**Polytrophin (TROPH) in Homo sapiens [D4YW74]**

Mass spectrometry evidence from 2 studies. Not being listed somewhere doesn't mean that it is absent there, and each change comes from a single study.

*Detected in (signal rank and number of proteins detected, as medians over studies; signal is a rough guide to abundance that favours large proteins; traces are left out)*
• Mast97 cells [rank 1100 of 8700 (1 study)]
• MAST109 cells [rank 1100 of 8700 (1 study)]
• KCNR cells [rank 1200 of 8700 (1 study)]
• SEM cells [rank 3300 of 8100 (1 study)]